**Rattus norvegicus Fn3krp – protein-ribulosamine 3-kinase**

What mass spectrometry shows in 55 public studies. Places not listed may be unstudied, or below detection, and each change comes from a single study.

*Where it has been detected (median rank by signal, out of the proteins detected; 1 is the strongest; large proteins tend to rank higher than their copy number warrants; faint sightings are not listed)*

• blood [#260 of 1400 (1 study)]
• kidney [#1300 of 7300 (3 studies, 1300 to 2900)]
• INS-1 cells [#1300 of 5000 (1 study)]
• kidney tubules [#1400 of 5900 (1 study)]
• cultured neuronal cells [#1500 of 6300 (1 study)]
• glomerulus [#1500 of 6200 (1 study)]
• submandibular gland [#1300 of 4700 (1 study)]
• visual cortex [#860 of 1900 (1 study)]
• brain [#1300 of 3900 (3 studies, 570 to 1700)]
• medial amygdala [#1400 of 4500 (1 study)]
• neurointermediate lobe of pituitary [#1900 of 7400 (2 studies, 1600 to 2100)]
• cochlea [#1000 of 2000 (1 study)]
• nucleus accumbens [#1800 of 5900 (2 studies)]
• trigeminal ganglion [#1700 of 4800 (1 study)]
• lung [#2100 of 7600 (2 studies, 1500 to 2700)]
• cerebellum molecular layer [#2000 of 5100 (1 study)]
• hippocampus [#1800 of 4200 (8 studies, middle half 1500 to 2100)]
• neocortex [#1600 of 3300 (1 study)]
• heart [#1900 of 4600 (5 studies, 1600 to 2800)]
• left atrium [#2300 of 5600 (1 study)]
• right atrium [#2300 of 5700 (1 study)]
• cerebellar white matter [#2100 of 4900 (1 study)]
• medial prefrontal cortex [#2200 of 4500 (1 study)]
• frontal cortex [#2500 of 5800 (2 studies, 1800 to 3200)]
• heart left ventricle [#2000 of 3600 (2 studies, 1800 to 2200)]
• liver [#2100 of 4100 (5 studies, 1600 to 2400)]
• PC12 cells [#2100 of 3900 (1 study)]
• left ventricle [#2700 of 5400 (1 study)]
• INS-1E cells [#3800 of 10000 (1 study)]
• right ventricle [#2800 of 5300 (1 study)]
• spinal cord [#3100 of 6700 (2 studies, 1900 to 4300)]
• cortical neurons [#2600 of 4700 (1 study)]
• thymus [#2400 of 3800 (1 study)]
• heart primordium [#3500 of 7200 (1 study)]
• testis [#3100 of 5600 (1 study)]
• primitive heart tube [#3500 of 7100 (1 study)]
• cardiomyocytes [#3300 of 5500 (1 study)]
• NR8383 cells [#3500 of 6000 (1 study)]
• bone marrow mesenchymal stromal cells [#4500 of 7300 (1 study)]

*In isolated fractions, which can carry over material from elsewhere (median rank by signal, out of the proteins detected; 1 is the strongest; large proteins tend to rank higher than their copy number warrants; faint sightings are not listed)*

• liver, microsomes [#1500 of 5400 (1 study)]

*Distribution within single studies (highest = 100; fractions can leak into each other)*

• fractions of INS-1E cells: cytoplasm 100, membranes 62, whole 46, nucleus 38

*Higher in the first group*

• left ventricular myocardium of adult male Sprague-Dawley rats | 4 h after 13.5 min ischemia-reperfusion vs early time point, without preconditioning | 2.3x (n=8)
• membrane-enriched fraction of rat L6 myoblast cell line differentiated into myotubes | 7-day myotubes vs undifferentiated myoblasts | 1.3x (n=3)

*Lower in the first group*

• angiotumoroids of primary rat breast tumor cells co-cultured with adipose-derived microvascular fragments in low-attachment culture vs spheroids of primary rat breast tumor cells grown in low-attachment culture | angiotumoroid (tumor cells plus microvascular fragments) vs tumor cell spheroid | 1.7x (n=4)
• colonic epithelial cells isolated from male Wistar Munich rats | bile acid diet (1% w/w, 10 days) vs control diet | 1.5x (n=5)